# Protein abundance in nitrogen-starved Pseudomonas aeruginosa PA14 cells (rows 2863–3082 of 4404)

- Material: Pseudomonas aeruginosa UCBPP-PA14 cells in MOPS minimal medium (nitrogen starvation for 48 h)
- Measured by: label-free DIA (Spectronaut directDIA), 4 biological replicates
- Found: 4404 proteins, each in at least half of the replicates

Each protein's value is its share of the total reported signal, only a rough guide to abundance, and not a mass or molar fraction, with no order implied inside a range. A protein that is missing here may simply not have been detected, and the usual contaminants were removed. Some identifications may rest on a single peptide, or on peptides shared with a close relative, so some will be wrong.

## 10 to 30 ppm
- arsC (Putative glutaredoxin)
- ccpR (Cytochrome c551 peroxidase)
- cynR (Cyn operon transcriptional activator)
- dsbB1 (Disulfide bond formation protein B 1)
- emrA (Putative drug resistance transporter, EmrB/QacA family)
- fis (DNA-binding protein Fis)
- glpD2 (Putative glycerol-3-phosphate dehydrogenase)
- gpFI (Putative prophage major tail sheath protein)
- hpkR (Putative transcriptional regulator, LysR family)
- hxuC (Putative heme utilization protein)
- modC (Molybdenum transport protein ModC)
- nqrB (Na(+)-translocating NADH-quinone reductase subunit B)
- PA14_00990 (ImpA_N domain-containing protein)
- PA14_01040 (Putative secretion protein)
- PA14_02030 (Putative transcriptional regulator, AraC family)
- PA14_03270 (ATP synthase)
- PA14_09810 (B3_4 domain-containing protein)
- PA14_14160 (Putative acetyltransferase)
- PA14_14550 (Uncharacterized protein)
- PA14_19205 (Nudix hydrolase domain-containing protein)
- PA14_20980 (Putative short chain dehydrogenas)
- PA14_21010 (Putative FAD-dependent monooxygenase)
- PA14_22410 (N-acetyltransferase)
- PA14_26090 (Putative hydrolase)
- PA14_26690 (Putative enoyl-CoA hydratase)
- PA14_26750 (DUF1446 domain-containing protein)
- PA14_28150 (Peptidase_C39_2 domain-containing protein)
- PA14_28420 (Putative transcriptional regulator, LysR family)
- PA14_30080 (DUF7931 domain-containing protein)
- PA14_31000 (HupE/UreJ family protein)
- PA14_32570 (Sensor protein QseC)
- PA14_36010 (Transcriptional regulator)
- PA14_36500 (Putative cellulase)
- PA14_37290 (Putative allophanate hydrolase subunit 1)
- PA14_37400 (Putative transcriptional regulator, AraC family)
- PA14_39460 (Catalase domain-containing protein)
- PA14_39520 (Putative hydroxylase large subunit)
- PA14_40260 (Bacterial Ig domain-containing protein)
- PA14_42680 (Str_synth domain-containing protein)
- PA14_50620 (DUF488 domain-containing protein)
- PA14_53120 (TenA family transcriptional regulator)
- PA14_58690 (DUF1631 domain-containing protein)
- PA14_60110 (dUTPase domain-containing protein)
- PA14_60960 (DUF3015 domain-containing protein)
- PA14_65670 (Putative esterase)
- PA14_67940 (N-acetyltransferase domain-containing protein)
- pcaF (3-oxoadipyl-CoA thiolase)
- pcaQ (Transcriptional regulator PcaQ)
- pdxY (Pyridoxal kinase PdxY)
- phzB2 (Phenazine biosynthesis protein PhzB 2)
- prpR (Probable propionate catabolism operon regulator)
- rosB (Putative potassium efflux protein)
- scoA (3-oxoadipate CoA-transferase)
- sdaB (L-serine dehydratase)
- soxR (Redox-sensitive transcriptional activator SoxR)
- yajR (Probable major facilitator superfamily (MFS) transporter)
- yfdC (Putative transporter, formate/nitrite transporter family)

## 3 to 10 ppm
- acsL (Putative acetyl-coa synthetase)
- amiR (Aliphatic amidase regulator)
- ampG (Putative permease)
- ansA (L-asparaginase I)
- catR (Transcriptional regulator CatR)
- cmoB (tRNA U34 carboxymethyltransferase)
- codB (Cytosine permease)
- colS (Histidine kinase)
- cumB (tRNA-specific adenosine deaminase)
- exaB (Cytochrome c550)
- flgD (Basal-body rod modification protein FlgD)
- gbuA (Guanidinobutyrase)
- glcC (Glc operon transcriptional activator)
- glyA1 (Serine hydroxymethyltransferase)
- gnuT (Gluconate permease)
- holC (DNA polymerase holoenzyme chi subunit)
- katB (Catalase)
- kguE (Putative putative epimerase)
- lipB (Octanoyltransferase)
- lppL (Lipopeptide LppL)
- lpxO1 (Lipopolysaccharide biosynthetic protein LpxO1)
- miaE (Putative tRNA-(Ms(2)io(6)a)-hydroxylase)
- moaA2 (GTP 3',8-cyclase)
- moaE (MPT synthase subunit 2)
- mtgA (Biosynthetic peptidoglycan transglycosylase)
- mviN (Probable lipid II flippase MurJ)
- nadD (Probable nicotinate-nucleotide adenylyltransferase)
- nadR (Putative ATPase/kinase)
- nagE (Putative Phosphotransferase system, N-acetylglucosamine-specific enzyme IIABC)
- PA14_00130 (PilZ domain-containing protein)
- PA14_01520 (Putative transcriptional regulator)
- PA14_03210 (Secreted protein)
- PA14_03470 (Putative response regulator)
- PA14_03630 (Putative transcriptional regulator, ArsR family)
- PA14_04340 (Putative epimerase)
- PA14_07300 (Uncharacterized protein)
- PA14_07450 (Fido domain-containing protein)
- PA14_09370 (Putative membrane protein)
- PA14_09680 (Histidine kinase)
- PA14_11720 (Probable membrane protein)
- PA14_11830 (Probable transcriptional regulator)
- PA14_12270 (DUF218 domain-containing protein)
- PA14_12750 (NYN domain-containing protein)
- PA14_12780 (Probable two-component response regulator)
- PA14_12850 (Probable acetyltransferase)
- PA14_13220 (Protein-tyrosine-phosphatase)
- PA14_13610 (Putative permease component of an ABC-type transpo)
- PA14_14360 (Putative sodium/sulphate transporter)
- PA14_17350 (Putative redox protein)
- PA14_18100 (Uncharacterized protein)
- PA14_18210 (Putative deoxyribonuclease, TatD family)
- PA14_18660 (Putative integral membrane transport protein)
- PA14_19430 (Putative acyl-CoA thiolase)
- PA14_19710 (Putative hydrolase, alpha/beta fold family)
- PA14_21560 (zf-HC2 domain-containing protein)
- PA14_22560 (Putative permease)
- PA14_23590 (Putative transcriptional regulator)
- PA14_25810 (Putative oxidase)
- PA14_26650 (Putative short-chain dehydrogenase)
- PA14_26730 (Putative short-chain dehydrogenase)
- PA14_28930 (Cyclic nucleotide-binding domain-containing protein)
- PA14_29390 (Phage_base_V domain-containing protein)
- PA14_29575 (Transmembrane protein)
- PA14_30370 (Sulfurtransferase)
- PA14_31480 (Putative transcriptional regulator, AraC family)
- PA14_31500 (Putative acyl-coenzyme A synthetases/AMP-(Fatty) acid ligases)
- PA14_32600 (Probable thiol:disulfide interchange protein)
- PA14_33150 (DUF4946 domain-containing protein)
- PA14_33590 (Thiamine pyrophosphate-binding protein)
- PA14_34670 (Putative enzyme of the cupin superfamily)
- PA14_34680 (Putative amino acid oxidase)
- PA14_35200 (Putative acetyltransferase)
- PA14_36350 (Clp protease)
- PA14_36830 (Uncharacterized protein)
- PA14_36920 (Putative histidine kinase)
- PA14_37120 (Putative transcriptional regulator, LysR family)
- PA14_37130 (Fatty acid hydroxylase domain-containing protein)
- PA14_37220 (Putative LysR-family transcriptional regulator)
- PA14_37320 (Putative outer membrane protein)
- PA14_37370 (Putative esterase)
- PA14_37770 (Putative hydrolase)
- PA14_38140 (Putative glutamine synthetase)
- PA14_38580 (Putative H+/gluconate symporter)
- PA14_39000 (Porin_4 domain-containing protein)
- PA14_42060 (Putative transcriptional regulator)
- PA14_42860 (Bacteriohemerythrin)
- PA14_43130 (Putative aminotransferase)
- PA14_43230 (DUF5086 domain-containing protein)
- PA14_44130 (Putative exonuclease)
- PA14_44830 (Putative polysaccharide deacetylase)
- PA14_45070 (Putative potassium channel)
- PA14_45090 (N-methyl-d-aspartate receptor nmdar2c subunit)
- PA14_45190 (Putative glycerol kinase)
- PA14_46460 (Uncharacterized protein)
- PA14_46740 (tRNA_edit domain-containing protein)
- PA14_47060 (Putative short chain dehydrogenase)
- PA14_47450 (YcgL domain-containing protein PA14_47450)
- PA14_48660 (Putative membrane protein)
- PA14_49530 (DUF2195 family protein)
- PA14_49700 (Probable transcriptional regulator)
- PA14_49930 (S1 motif domain-containing protein)
- PA14_50590 (Probable heat shock protein (Hsp90 family))
- PA14_50830 (Beta-agarase)
- PA14_51160 (3-alpha,7-alpha, 12-alpha-trihydroxy-5-beta-cholest-24-enoyl-CoA hydratase)
- PA14_51220 (Probable glycosyl transferase)
- PA14_52920 (Probable transcriptional regulator)
- PA14_53270 (MAPEG family protein)
- PA14_54180 (TonB-dependent receptor)
- PA14_54710 (Putative transcriptional regulator)
- PA14_55840 (DUF3613 domain-containing protein)
- PA14_56170 (DUF58 domain-containing protein)
- PA14_56540 (Putative flavoprotein)
- PA14_56660 (Probable xenobiotic reductase B)
- PA14_56800 (RING-type E3 ubiquitin transferase)
- PA14_60200 (Purine nucleoside phosphorylase)
- PA14_61130 (Putative cytochrome c)
- PA14_62250 (TfoX_C domain-containing protein)
- PA14_64590 (Putative MFS transporter)
- PA14_65010 (Cytokinin riboside 5'-monophosphate phosphoribohydrolase)
- PA14_65795 (Probable acetolactate synthase large subunit)
- PA14_67120 (Putative pyrophosphatase)
- PA14_67700 (Uncharacterized protein)
- PA14_67820 (Putative divergent polysaccharide deacetylas)
- PA14_67830 (Exo-alpha-sialidase)
- PA14_68090 (Putative amino acid ABC transporter, permease protein)
- PA14_68550 (Putative transcriptional regulator, LysR family)
- PA14_68930 (Putative permease)
- PA14_68940 (Uncharacterized protein)
- PA14_69590 (Putative ABC-type amino acid transporter)
- PA14_69780 (YjbQ family protein)
- PA14_72060 (YjiS-like domain-containing protein)
- PA14_72110 (DUF4105 domain-containing protein)
- PA14_72210 (3'-phosphate/5'-hydroxy nucleic acid ligase)
- PA14_72320 (Putative spore maturation protein)
- PA14_72690 (Putative glutamine synthetase)
- PA14_72810 (Putative acyl-CoA thioester hydrolase)
- pabB (Aminodeoxychorismate synthase)
- pbpG (D-alanyl-D-alanine-endopeptidase)
- pelC (Putative lipoprotein)
- phzF1 (Probable phenazine biosynthesis protein)
- poxB (Pyruvate dehydrogenase (Cytochrome))
- pqsE (Quinolone signal response protein)
- pslG (Putative glycosyl hydrolase)
- ptpS (6-carboxy-5,6,7,8-tetrahydropterin synthase)
- pvdA (L-ornithine N5-oxygenase)
- pvdO (PvdO)
- pvdT (Pyoverdine export ATP-binding/permease protein PvdT)
- rimI ([Ribosomal protein S18]-alanine N-acetyltransferase)
- rmd (Oxidoreductase Rmd)
- rtcA (RNA 3'-terminal phosphate cyclase)
- soxB (Sarcosine oxidase, beta subunit)
- speD (S-adenosylmethionine decarboxylase proenzyme)
- tonB (Protein TonB)
- trpR (Putative transcriptional regulator)
- ttcA (tRNA-cytidine(32) 2-sulfurtransferase)
- wbpY (Glycosyltransferase WbpY)
- wbpZ (Glycosyltransferase WbpZ)
- xerD (Tyrosine recombinase XerD)
- ybaK (Cys-tRNA(Pro)/Cys-tRNA(Cys) deacylase)
- ybiT (Putative ATP-binding component of ABC transporter)
- yeaZ (t(6)A37 threonylcarbamoyladenosine biosynthesis protein TsaB)
- yfjD (Putative hemolysin containing a CBS domain)
- yjeS (Epoxyqueuosine reductase)